== Clostridioides difficile CD630_23610 (ABC-type transport system,nitrate/sulfonate/taurine ATP-binding protein) ==

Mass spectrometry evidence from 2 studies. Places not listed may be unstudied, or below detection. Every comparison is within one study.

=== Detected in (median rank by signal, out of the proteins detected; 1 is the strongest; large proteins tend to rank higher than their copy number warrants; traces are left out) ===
* cultured cells	#560 of 1700 (2 studies, 420 to 710)
* cultured cells (Clostridioides difficile with Agathobacter rectalis)	#650 of 1700 (1 study)

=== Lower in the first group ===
* Clostridioides difficile 630 grown anaerobically in mGAM medium; co-culture with Agathobacter rectalis vs mono-culture: 1.8-fold (n=4)